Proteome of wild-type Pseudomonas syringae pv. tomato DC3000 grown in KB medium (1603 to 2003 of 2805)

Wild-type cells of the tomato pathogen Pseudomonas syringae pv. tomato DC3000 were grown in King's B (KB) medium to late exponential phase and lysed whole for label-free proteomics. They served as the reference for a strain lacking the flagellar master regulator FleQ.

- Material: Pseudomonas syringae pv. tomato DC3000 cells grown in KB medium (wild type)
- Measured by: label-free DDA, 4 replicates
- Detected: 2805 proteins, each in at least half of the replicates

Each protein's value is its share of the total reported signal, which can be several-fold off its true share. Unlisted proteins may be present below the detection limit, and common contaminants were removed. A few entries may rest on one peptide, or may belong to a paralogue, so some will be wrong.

STAS domain protein (PSPTO_0914): 58 ppm; Ribonuclease P protein component (rnpA): 58 ppm; DUF4845 domain-containing protein (PSPTO_4218): 58 ppm; PSPTO_1080: 58 ppm; PSPTO_1977: 58 ppm; Sensor protein (PSPTO_1306): 58 ppm; histidine kinase (PSPTO_2715): 57 ppm; RNA polymerase sigma factor-70 sigW, putative (PSPTO_2298): 57 ppm; Inositol 2-dehydrogenase (iolG): 57 ppm; 7-methyl-GTP pyrophosphatase (maf-1): 57 ppm; Type VI secretion system baseplate subunit TssF (PSPTO_5427): 57 ppm; DUF917 family protein (PSPTO_2260): 57 ppm; Orotidine 5'-phosphate decarboxylase (pyrF): 57 ppm; Uncharacterized protein (PSPTO_0583): 57 ppm; 3-hydroxyacyl-[acyl-carrier-protein] dehydratase FabZ (fabZ): 57 ppm; Protein kinase, putative (PSPTO_3161): 57 ppm; Transcriptional regulator, MerR family (PSPTO_1122): 57 ppm; Phosphoglycolate phosphatase (PSPTO_0567): 57 ppm; Nucleoid-associated protein PSPTO_1265 (PSPTO_1265): 57 ppm; FAD dependent oxidoreductase domain-containing protein (PSPTO_0098): 56 ppm; Lipoprotein, putative (PSPTO_1589): 56 ppm; N-acetyltransferase (PSPTO_4092): 56 ppm; DNA-binding response regulator (PSPTO_1806): 56 ppm; Lipid-A-disaccharide synthase (lpxB): 56 ppm.
Acetyl-CoA hydrolase/transferase family protein (PSPTO_5465): 56 ppm; Ribonuclease HI (rnhA): 56 ppm; DUF2796 domain-containing protein (PSPTO_0683): 56 ppm; Phospholipid/glycerol acyltransferase domain-containing protein (PSPTO_1140): 56 ppm; PSPTO_5501: 56 ppm; Response regulator/sensory box/GGDEF domain/EAL domain protein (PSPTO_5014): 56 ppm; Transcriptional regulator, LysR family (PSPTO_2751): 55 ppm; Quinolinate synthase (nadA): 55 ppm; Acyl-CoA dehydrogenase family protein (PSPTO_2745): 55 ppm; Cytochrome c family protein (PSPTO_2849): 55 ppm; Large ribosomal subunit protein uL30 (rpmD): 55 ppm; PSPTO_0691: 55 ppm; DUF1440 domain-containing protein (PSPTO_0851): 55 ppm; Pyridoxine/pyridoxamine 5'-phosphate oxidase (pdxH): 55 ppm; Lipopolysaccharide biosynthesis protein, putative (PSPTO_4998): 55 ppm; DsrF family protein (PSPTO_3339): 55 ppm; TonB-dependent siderophore receptor, putative (PSPTO_2846): 55 ppm; Cation efflux family protein (PSPTO_0375): 54 ppm; Ribosomal RNA large subunit methyltransferase H (rlmH): 54 ppm; PSPTO_2295: 54 ppm; GTP cyclohydrolase 1 2 (folE2): 54 ppm; 3-oxoacyl-(Acyl-carrier-protein) synthase III, putative (PSPTO_1916): 54 ppm; DUF1349 domain-containing protein (PSPTO_4071): 54 ppm; Methyl-accepting chemotaxis protein (PSPTO_5352): 54 ppm.
Glycine cleavage system transcriptional repressor (PSPTO_0481): 54 ppm; ABC-type dipeptide transporter (PSPTO_3032): 54 ppm; Ferrous iron transport periplasmic protein EfeO (PSPTO_3597): 54 ppm; PSPTO_3875: 53 ppm; PSPTO_0484: 53 ppm; Ribosomal RNA large subunit methyltransferase E (rlmE): 53 ppm; Oxidoreductase, short chain dehydrogenase/reductase family (PSPTO_4082): 53 ppm; YqcC-like domain-containing protein (PSPTO_0979): 53 ppm; Uncharacterized protein (PSPTO_3177): 53 ppm; Enolase 2 (eno2): 53 ppm; Translational regulator CsrA 2 (csrA2): 53 ppm; 2,3-dihydroxy-2,3-dihydro-p-cumate dehydrogenase (PSPTO_4200): 53 ppm; HTH-type transcriptional regulatory protein TyrR (PSPTO_5399): 53 ppm; cyclic-guanylate-specific phosphodiesterase (PSPTO_0406): 53 ppm; PAAR domain-containing protein (PSPTO_5430): 53 ppm; Repressor protein c2 (PSPTO_3421): 53 ppm; PSPTO_2337: 52 ppm; Lead uptake protein, putative (PSPTO_0141): 52 ppm; Sodium/proline symporter (PSPTO_5016): 52 ppm; Glycosyl transferase, group 2 family protein (PSPTO_1067): 52 ppm; PSPTO_2359: 52 ppm; PSPTO_1902: 52 ppm; PSPTO_3829: 52 ppm; Exodeoxyribonuclease 7 large subunit (xseA): 52 ppm.
PSPTO_4686: 52 ppm; Conserved domain protein (PSPTO_0038): 52 ppm; Type II toxin-antitoxin system VapB family antitoxin (PSPTO_B0074): 52 ppm; Cell division protein ZipA (zipA): 52 ppm; Cytosolic long-chain acyl-CoA thioester hydrolase family protein (PSPTO_5520): 52 ppm; Outer-membrane lipoprotein carrier protein (lolA): 51 ppm; Mce-related protein (PSPTO_4445): 51 ppm; Methyl-accepting chemotaxis protein, putative (PSPTO_0916): 51 ppm; PSPTO_2760: 51 ppm; Secreted protein (PSPTO_2377): 51 ppm; Glutamyl-Q tRNA(Asp) synthetase (gluQ): 51 ppm; Deoxyuridine 5'-triphosphate nucleotidohydrolase (dut): 51 ppm; Hemolysin activator protein, HlyB family (PSPTO_3230): 51 ppm; DNA-binding response regulator, LuxR family (PSPTO_0560): 51 ppm; Transcriptional regulator, GntR family (PSPTO_2190): 51 ppm; Transcriptional regulator, GntR family (PSPTO_3773): 51 ppm; Methyl-accepting chemotaxis protein (PSPTO_1493): 51 ppm; TctC protein, putative (PSPTO_4232): 51 ppm; DUF3050 domain-containing protein (PSPTO_5455): 50 ppm; Oxidoreductase, short chain dehydrogenase/reductase family (PSPTO_1861): 50 ppm; Phosphate acyltransferase (plsX): 50 ppm; Autotransporting lipase, GDSL family (PSPTO_0569): 50 ppm; Alcohol dehydrogenase, zinc-containing protein (PSPTO_0834): 50 ppm; Aminotransferase (PSPTO_0970): 50 ppm.
DUF1460 domain-containing protein (PSPTO_1409): 50 ppm; Mandelate racemase/muconate lactonizing enzyme family protein (PSPTO_2179): 50 ppm; PSPTO_0992: 50 ppm; Uncharacterized protein (PSPTO_2020): 50 ppm; Membrane protein, putative (PSPTO_2284): 50 ppm; Peptidyl-prolyl cis-trans isomerase (PSPTO_0135): 50 ppm; PSPTO_3922: 50 ppm; Quaternary amine transport ATP-binding protein (PSPTO_5273): 50 ppm; Uncharacterized protein (PSPTO_3337): 50 ppm; Carrier domain-containing protein (PSPTO_1913): 50 ppm; PhoH-like protein (PSPTO_1246): 49 ppm; Small-conductance mechanosensitive channel (PSPTO_2297): 49 ppm; Methyl-accepting chemotaxis protein (PSPTO_1066): 49 ppm; tRNA (guanine-N(1)-)-methyltransferase (trmD): 49 ppm; Chemotaxis protein methyltransferase CheR, putative (PSPTO_2713): 49 ppm; Aminotransferase, class III (PSPTO_5308): 49 ppm; Conserved domain protein (PSPTO_0522): 49 ppm; Response regulator (PSPTO_4848): 49 ppm; PSPTO_1648: 49 ppm; PSPTO_0699: 49 ppm; cyclic-guanylate-specific phosphodiesterase (PSPTO_0306): 49 ppm; Cryptochrome/photolyase family protein (PSPTO_3689): 49 ppm; Pilus assembly protein TadZ N-terminal domain-containing protein (PSPTO_4852): 49 ppm; 23S rRNA (uracil(1939)-C(5))-methyltransferase RlmD (rlmD): 48 ppm.
Arabinose import ATP-binding protein AraG (araG): 48 ppm; Conserved domain protein (PSPTO_2710): 48 ppm; MFS transporter, phthalate permease family (PSPTO_2180): 48 ppm; PSPTO_0346: 48 ppm; Uncharacterized protein (PSPTO_1850): 48 ppm; Histidine phosphatase family protein (PSPTO_3246): 48 ppm; Glycosyl transferase, group 1 family protein (PSPTO_4991): 48 ppm; Transcriptional regulator, MarR family (PSPTO_2945): 48 ppm; Outer membrane efflux protein (PSPTO_2756): 48 ppm; Aminopeptidase (PSPTO_5634): 48 ppm; Transcriptional regulator, GntR family (PSPTO_3659): 47 ppm; UvrABC system protein C (uvrC): 47 ppm; Iron(III) dicitrate transport protein fecA (PSPTO_1207): 47 ppm; Mechanosensitive ion channel family protein (PSPTO_1852): 47 ppm; Thioesterase domain-containing protein (PSPTO_0326): 47 ppm; Radical SAM domain protein (PSPTO_2394): 47 ppm; Lipoprotein, putative (PSPTO_4369): 47 ppm; Flagellar protein FlgN (PSPTO_1924): 47 ppm; Zinc metalloprotease (PSPTO_1541): 47 ppm; S-formylglutathione hydrolase (PSPTO_1559): 47 ppm; Protein ApaG (apaG): 47 ppm; DUF1289 domain-containing protein (PSPTO_3751): 47 ppm; PSPTO_0430: 47 ppm; FAD dependent oxidoreductase domain-containing protein (PSPTO_B0042): 47 ppm.
Membrane protein, putative (PSPTO_0520): 47 ppm; ATP-grasp domain-containing protein (PSPTO_2283): 47 ppm; FeS assembly protein IscX (PSPTO_1429): 47 ppm; Outer membrane efflux protein (PSPTO_2158): 47 ppm; Transcriptional regulator, GntR family/aminotransferase, class I (PSPTO_0096): 46 ppm; Conserved domain protein (PSPTO_4770): 46 ppm; Uncharacterized protein (PSPTO_0167): 46 ppm; Dual-specificity RNA pseudouridine synthase RluF (PSPTO_4021): 46 ppm; Serine protease (PSPTO_0934): 46 ppm; PSPTO_3028: 46 ppm; 5'-nucleotidase, putative (PSPTO_3043): 46 ppm; MAPEG family protein (PSPTO_0380): 46 ppm; PSPTO_5131: 46 ppm; IolH protein (PSPTO_3493): 46 ppm; Lipopolysaccharide core biosynthesis protein, putative (PSPTO_4999): 46 ppm; DUF1365 domain-containing protein (PSPTO_1117): 45 ppm; PSPTO_4683: 45 ppm; PSPTO_4876: 45 ppm; Flagellar protein FliL (PSPTO_5230): 45 ppm; p-hydroxycinnamoyl CoA hydratase/lyase (PSPTO_2944): 45 ppm; Outer-membrane lipoprotein LolB (lolB): 45 ppm; Putative phosphoenolpyruvate synthase regulatory protein (PSPTO_2291): 45 ppm; Sugar ABC transporter, periplasmic sugar-binding protein (PSPTO_0889): 45 ppm; Potassium binding protein Kbp (PSPTO_5404): 45 ppm.
GNAT family N-acetyltransferase (PSPTO_4990): 45 ppm; 3-deoxy-D-manno-octulosonate 8-phosphate phosphatase KdsC (PSPTO_4449): 45 ppm; Uncharacterized protein (PSPTO_5481): 45 ppm; DNA-binding response regulator (PSPTO_2223): 45 ppm; Methyltransferase domain-containing protein (PSPTO_5361): 45 ppm; UDP-2,3-diacylglucosamine hydrolase (lpxH): 45 ppm; Uncharacterized protein (PSPTO_4989): 45 ppm; SpoVR like family protein (PSPTO_0545): 44 ppm; PSPTO_0915: 44 ppm; MmgE/PrpD family protein (PSPTO_3057): 44 ppm; prephenate dehydrogenase (PSPTO_1748): 44 ppm; Zinc finger/thioredoxin putative domain-containing protein (PSPTO_4863): 44 ppm; Lipoprotein, putative (PSPTO_4368): 44 ppm; Lipoprotein (PSPTO_3271): 44 ppm; ISPsy8, transposase OrfA (PSPTO_0123): 44 ppm; NAD kinase (nadK): 44 ppm; Choline/ethanolamine kinase (PSPTO_3188): 44 ppm; Amino acid ABC transporter, ATP-binding protein (PSPTO_5248): 44 ppm; PSPTO_4941: 44 ppm; Gamma-butyrobetaine hydroxylase-like N-terminal domain-containing protein (PSPTO_5142): 44 ppm; tRNA/rRNA methyltransferase SpoU type domain-containing protein (PSPTO_3916): 44 ppm; D-ribose pyranase (rbsD): 43 ppm; Plasmid stability protein StbC (stbC): 43 ppm; Pilin (PSPTO_0927): 43 ppm.
diguanylate cyclase (PSPTO_0339): 43 ppm; DUF2797 domain-containing protein (PSPTO_3789): 43 ppm; Branched-chain amino acid ABC transporter, periplasmic amino acid-binding protein (PSPTO_4885): 43 ppm; Isochorismatase family protein (PSPTO_2039): 43 ppm; Penicillin-binding protein 1B (PSPTO_0977): 43 ppm; Glutathione-regulated potassium-efflux system protein (PSPTO_2355): 43 ppm; histidine kinase (PSPTO_3900): 43 ppm; Amino acid ABC transporter, periplasmic amino acid-binding protein (PSPTO_1134): 43 ppm; Ferrochelatase (hemH): 43 ppm; Peptide ABC transporter, periplasmic peptide-binding protein (PSPTO_0249): 43 ppm; Transcriptional regulator, LysR family (PSPTO_2689): 42 ppm; Transcriptional regulator, AraC family (PSPTO_4427): 42 ppm; Enterobactin synthase component D (PSPTO_1675): 42 ppm; Glutamyl-tRNA reductase (hemA): 42 ppm; Transcriptional regulator, TetR family (PSPTO_4908): 42 ppm; ABC transporter, ATP-binding/permease protein (PSPTO_3071): 42 ppm; RibD C-terminal domain protein (PSPTO_0835): 42 ppm; Phospho-N-acetylmuramoyl-pentapeptide-transferase (mraY): 42 ppm; Transcriptional regulator, AraC family (PSPTO_1856): 42 ppm; Iron-sulfur cluster insertion protein ErpA (erpA): 42 ppm; High-affinity branched-chain amino acid transport ATP-binding protein (PSPTO_4915): 42 ppm; TonB-dependent siderophore receptor (PSPTO_3462): 42 ppm; ABC transporter, permease protein, putative (PSPTO_2876): 42 ppm; tRNA U34 carboxymethyltransferase (cmoB): 42 ppm.
High affinity branched-chain amino acid ABC transporter, ATP-binding protein (PSPTO_4916): 41 ppm; Transcriptional regulator, MerR family (PSPTO_5579): 41 ppm; NADH-quinone oxidoreductase subunit H (nuoH): 41 ppm; DNA-binding protein (PSPTO_2581): 41 ppm; TPR domain protein (PSPTO_1592): 41 ppm; PSPTO_4893: 41 ppm; PSPTO_1425: 41 ppm; Arginine/ornithine ABC transporter, permease protein (PSPTO_1827): 41 ppm; AAA+ ATPase domain-containing protein (PSPTO_4607): 41 ppm; DUF1654 domain-containing protein (PSPTO_2365): 41 ppm; PSPTO_2153: 41 ppm; PSPTO_1972: 40 ppm; RNA-binding protein Hfq (hfq): 40 ppm; Response regulator (PSPTO_0472): 40 ppm; High-affinity zinc uptake system protein ZnuA (PSPTO_2141): 40 ppm; DUF4123 domain-containing protein (PSPTO_5437): 40 ppm; SCP domain-containing protein (PSPTO_3579): 40 ppm; Acetyltransferase, GNAT family (PSPTO_3124): 40 ppm; Acyltransferase family protein (PSPTO_1168): 40 ppm; PSPTO_3576: 40 ppm; Permease, putative (PSPTO_2266): 40 ppm; PSPTO_2595: 40 ppm; HigA2-like helix-turn-helix domain-containing protein (PSPTO_B0026): 40 ppm; Lyase, putative (PSPTO_5015): 40 ppm.
Phospho-2-dehydro-3-deoxyheptonate aldolase (PSPTO_1772): 40 ppm; Bis(5'-nucleosyl)-tetraphosphatase, symmetrical (apaH): 40 ppm; Oxidoreductase, short chain dehydrogenase/reductase family (PSPTO_1223): 40 ppm; Oxidoreductase, aldo/keto reductase family (PSPTO_3184): 40 ppm; DNA-binding heavy metal response regulator, putative (PSPTO_3297): 40 ppm; DedA family protein (PSPTO_0724): 40 ppm; Prevent-host-death family protein (PSPTO_0240): 39 ppm; Methyl-accepting chemotaxis protein (PSPTO_2254): 39 ppm; Iron-sulfur cluster-binding protein (PSPTO_4148): 39 ppm; Oxidoreductase, FAD/FMN-binding protein (PSPTO_1173): 39 ppm; Succinylglutamate desuccinylase/Aspartoacylase catalytic domain-containing protein (PSPTO_1829): 39 ppm; Uncharacterized protein (PSPTO_4163): 39 ppm; Ribosomal RNA large subunit methyltransferase K/L (rlmL): 39 ppm; PSPTO_3803: 39 ppm; Transcriptional regulator, MarR family (PSPTO_3861): 39 ppm; Acyl-CoA thioesterase I (PSPTO_2268): 39 ppm; Membrane-bound lytic murein transglycosylase F (mltF): 39 ppm; Gluconolaconase (PSPTO_2931): 39 ppm; Transcriptional regulator, TetR family (PSPTO_0822): 39 ppm; Succinyl-diaminopimelate desuccinylase (dapE): 39 ppm; PSPTO_4642: 39 ppm; PSPTO_0886: 39 ppm; YhdP central domain-containing protein (PSPTO_4467): 39 ppm; PSPTO_0543: 39 ppm.
PSPTO_5087: 38 ppm; PSPTO_3766: 38 ppm; 1-aminocyclopropane-1-carboxylate deaminase (acdS): 38 ppm; Deoxyribonuclease, TatD family (PSPTO_3824): 38 ppm; histidine kinase (PSPTO_0898): 38 ppm; Apolipoprotein N-acyltransferase (lnt): 38 ppm; DUF1161 domain-containing protein (PSPTO_0154): 38 ppm; 3-demethoxyubiquinol 3-hydroxylase (coq7): 38 ppm; PSPTO_4468: 38 ppm; UPF0313 protein PSPTO_4928 (PSPTO_4928): 38 ppm; PSPTO_5132: 38 ppm; MutT/nudix family protein (PSPTO_1464): 38 ppm; PSPTO_0911: 38 ppm; Methyl-accepting chemotaxis protein (PSPTO_2997): 38 ppm; TonB-dependent receptor, putative (PSPTO_1855): 38 ppm; EthD domain-containing protein (PSPTO_2068): 38 ppm; PSPTO_2340: 38 ppm; Osmotically-inducible lipoprotein OsmE, putative (PSPTO_4903): 38 ppm; Periplasmic protein (PSPTO_2142): 38 ppm; Oxidoreductase, short chain dehydrogenase/reductase family (PSPTO_2677): 37 ppm; DedA family protein (PSPTO_5252): 37 ppm; Exopolysaccharide biosythesis protein PslE (PSPTO_3532): 37 ppm; DUF1820 family protein (PSPTO_4803): 37 ppm; HAD-superfamily hydrolase (PSPTO_0221): 37 ppm.
Zinc metallopeptidase, putative (PSPTO_4657): 37 ppm; DUF7832 domain-containing protein (PSPTO_2613): 37 ppm; Aldehyde dehydrogenase family protein (PSPTO_3064): 37 ppm; Aminotransferase, class III (PSPTO_5395): 37 ppm; Transcriptional regulator, LysR family (PSPTO_0781): 37 ppm; tRNA modification GTPase MnmE (mnmE): 37 ppm; S-adenosylmethionine-dependent methyltransferase domain-containing protein (PSPTO_4481): 37 ppm; Type II secretion system protein H (PSPTO_0811): 37 ppm; Type IV pilus biogenesis protein (PSPTO_0319): 37 ppm; Lipoprotein, putative (PSPTO_2375): 36 ppm; Integrase/recombinase XerD, putative (PSPTO_1084): 36 ppm; Magnesium and cobalt transport protein, putative (PSPTO_2064): 36 ppm; 2-oxoadipate dioxygenase/decarboxylase (PSPTO_1889): 36 ppm; Inner membrane ABC transporter permease protein YejB (PSPTO_3718): 36 ppm; DUF4399 domain-containing protein (PSPTO_5295): 36 ppm; PSPTO_4374: 36 ppm; TPM domain-containing protein (PSPTO_4289): 36 ppm; GDP-6-deoxy-D-lyxo-4-hexulose reductase (PSPTO_1007): 36 ppm; PSPTO_1833: 36 ppm; N-acyl-D-amino acid deacylase family protein (PSPTO_5117): 36 ppm; Translation initiation factor IF-1 (infA): 36 ppm; Rhodanese domain protein/cystathionine beta-lyase (PSPTO_2632): 36 ppm; PSPTO_1955: 36 ppm; PSPTO_2195: 36 ppm.
Nicotinate-nucleotide--dimethylbenzimidazole phosphoribosyltransferase (cobT): 36 ppm; DUF2066 domain-containing protein (PSPTO_1701): 35 ppm; Protein PsiE (PSPTO_1200): 35 ppm; Oxidoreductase, 2-nitropropane dioxygenase family (PSPTO_3202): 35 ppm; tRNA (guanine-N(7)-)-methyltransferase (trmB): 35 ppm; Glycerol-3-phosphate acyltransferase (plsB): 35 ppm; Sulfatase-modifying factor enzyme-like domain-containing protein (PSPTO_2154): 35 ppm; Peptidase, U32 family (PSPTO_3259): 35 ppm; Uncharacterized protein (PSPTO_0205): 35 ppm; cyclic-guanylate-specific phosphodiesterase (PSPTO_4208): 35 ppm; Protease II (PSPTO_3911): 35 ppm; N-acetylmuramoyl-L-alanine amidase, putative (PSPTO_4634): 35 ppm; Lipoprotein, putative (PSPTO_1689): 35 ppm; Cupin domain-containing protein (PSPTO_1344): 35 ppm; Response regulator (PSPTO_0303): 34 ppm; histidine kinase (PSPTO_1605): 34 ppm; D-serine dehydratase-like domain-containing protein (PSPTO_2781): 34 ppm; PSPTO_2177: 34 ppm; TonB domain protein (PSPTO_5036): 34 ppm; Glycosyl hydrolase, family 5 PslG (PSPTO_3534): 34 ppm; PSPTO_1711: 34 ppm; Formamidopyrimidine-DNA glycosylase (mutM): 34 ppm; Flagellar P-ring protein (flgI): 34 ppm; Transcriptional regulator, putative (PSPTO_5505): 34 ppm.
Bifunctional uridylyltransferase/uridylyl-removing enzyme (glnD): 34 ppm; PSPTO_4478: 34 ppm; Ribbon-helix-helix protein CopG domain-containing protein (PSPTO_3676): 34 ppm; SPOR domain-containing protein (PSPTO_3813): 34 ppm; Methyl-accepting chemotaxis protein (PSPTO_3699): 34 ppm; site-specific DNA-methyltransferase (adenine-specific) (PSPTO_0005): 34 ppm; AcrB/AcrD/AcrF family protein (PSPTO_2755): 33 ppm; Ribosomal RNA small subunit methyltransferase B (rsmB): 33 ppm; MvaT DNA-binding domain-containing protein (PSPTO_0281): 33 ppm; High frequency lysogenization protein HflD homolog (hflD): 33 ppm; PSPTO_5001: 33 ppm; Translation initiation factor SUI1, putative (PSPTO_4841): 33 ppm; PSPTO_4493: 33 ppm; Oxygen-dependent coproporphyrinogen-III oxidase (hemF): 33 ppm; Endoribonuclease L-PSP family protein (PSPTO_2779): 33 ppm; histidine kinase (PSPTO_4554): 33 ppm; UPF0033 domain-containing protein (PSPTO_3957): 33 ppm; Metallo-beta-lactamase superfamily protein (PSPTO_0110): 33 ppm; PSPTO_4223: 33 ppm; DUF1631 domain-containing protein (PSPTO_0949): 33 ppm; ROK family protein (PSPTO_0665): 33 ppm; Branched-chain amino acid ABC transporter, permease protein (PSPTO_4886): 33 ppm; Lipoprotein, putative (PSPTO_2366): 33 ppm; Transketolase, C-terminal subunit (PSPTO_2402): 33 ppm.
UPF0301 protein PSPTO_5037 (PSPTO_5037): 33 ppm; PSPTO_2370: 33 ppm; Protein nucleotidyltransferase YdiU (ydiU): 33 ppm; ABC transporter, ATP-binding protein (PSPTO_2875): 33 ppm; PSPTO_0538: 33 ppm; Phosphatidylglycerol lysyltransferase (PSPTO_3991): 33 ppm; Methyl-accepting chemotaxis protein (PSPTO_4936): 32 ppm; Conserved domain protein (PSPTO_0612): 32 ppm; Uncharacterized protein (PSPTO_2873): 32 ppm; SMc04008-like domain-containing protein (PSPTO_1180): 32 ppm; DUF4124 domain-containing protein (PSPTO_0356): 32 ppm; Oxidoreductase, FAD-binding protein (PSPTO_0248): 32 ppm; Haloacid dehalogenase-like hydrolase (PSPTO_0436): 32 ppm; Lipoprotein, putative (PSPTO_2506): 32 ppm; Transcriptional regulator MraZ (mraZ): 32 ppm; TonB system transport protein, putative (PSPTO_0268): 32 ppm; Protein SlyX homolog (slyX): 32 ppm; Urease accessory protein UreD 2 (ureD2): 32 ppm; Sigma-54 dependent transcriptional regulator (PSPTO_3046): 32 ppm; Spermidine/putrescine ABC transporter, periplasmic spermidine/putrescine-binding protein, putative (PSPTO_2667): 32 ppm; PSPTO_3330: 32 ppm; Methyl-accepting chemotaxis protein (PSPTO_3379): 32 ppm; Alginate production protein AlgE (algE): 32 ppm; PSPTO_2369: 31 ppm.
PSPTO_0729: 31 ppm; PSPTO_0775: 31 ppm; Amino acid ABC transporter, ATP-binding protein (PSPTO_4140): 31 ppm; Oxidoreductase, short-chain dehydrogenase/reductase family (PSPTO_2723): 31 ppm; DUF1780 domain-containing protein (PSPTO_0920): 31 ppm; Peptidyl-prolyl cis-trans isomerase (PSPTO_0808): 31 ppm; 1-aminocyclopropane-1-carboxylate deaminase, putative (PSPTO_3802): 31 ppm; Conserved domain protein (PSPTO_4611): 31 ppm; Methionine import ATP-binding protein MetN 2 (metN2): 31 ppm; N-(5'-phosphoribosyl)anthranilate isomerase (trpF): 31 ppm; Knr4/Smi1-like domain-containing protein (PSPTO_3226): 31 ppm; PSPTO_5342: 31 ppm; PSPTO_0929: 31 ppm; Ester cyclase (PSPTO_1364): 31 ppm; Transcriptional regulator, IclR family (PSPTO_2780): 31 ppm; Lactonase family protein (PSPTO_2765): 30 ppm; Transporter, putative (PSPTO_3296): 30 ppm.